# CASP Protein CASP, Arabidopsis thaliana [Q9LS42]

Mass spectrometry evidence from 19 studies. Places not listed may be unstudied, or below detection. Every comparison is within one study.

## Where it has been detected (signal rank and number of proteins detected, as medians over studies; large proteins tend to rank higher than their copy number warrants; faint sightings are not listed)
embryo: no. 770 of 1900 (1 study)
cell suspension culture: no. 1800 of 4800 (1 study)
leaf epidermis: no. 1700 of 3700 (1 study)
seedling: no. 2100 of 5000 (5 studies, 770 to 3700)
mature pollen: no. 2000 of 3700 (1 study)
leaf epidermis (Arabidopsis thaliana with Fusarium graminearum): no. 2000 of 3600 (1 study)
leaf: no. 2500 of 4300 (1 study)
root: no. 3100 of 6100 (2 studies, 2800 to 3300)
whole plant: no. 4300 of 10000 (1 study)
seed: no. 4600 of 7800 (1 study)

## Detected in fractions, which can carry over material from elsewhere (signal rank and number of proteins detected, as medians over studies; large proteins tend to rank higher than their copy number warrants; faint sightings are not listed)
root, plasma membrane: no. 620 of 4800 (1 study)
seed, polysomes: no. 850 of 5300 (1 study)
seed, monosomes: no. 950 of 6300 (1 study)
inflorescence, nuclei-enriched extract: no. 920 of 3200 (1 study)

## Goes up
nitrogen starvation vs control with nitrogen [Arabidopsis thaliana Col-0 plants]: 1.6-fold (n=4)
nitrogen starvation vs control with nitrogen, in atg7 knockout [Arabidopsis thaliana plants]: 3.3-fold (n=4)
nitrogen starvation vs control with nitrogen, in atg8 nine-gene mutant [Arabidopsis thaliana plants]: 3.7-fold (n=4)

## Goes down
imbibed (48 h) vs after-ripened seeds, monosomal fraction [seeds of Arabidopsis thaliana accession Col-0]: 7.8-fold (n=3)
imbibed (48 h) vs after-ripened seeds, monosomal fraction [seeds of Arabidopsis thaliana accession Cvi-0]: 8.1-fold (n=3)

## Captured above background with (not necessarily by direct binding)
CASP1-TurboID vs plasma membrane TurboID (SYP122) [streptavidin pull-downs from roots of Arabidopsis thaliana seedlings fed biotin]: 10-fold (n=3)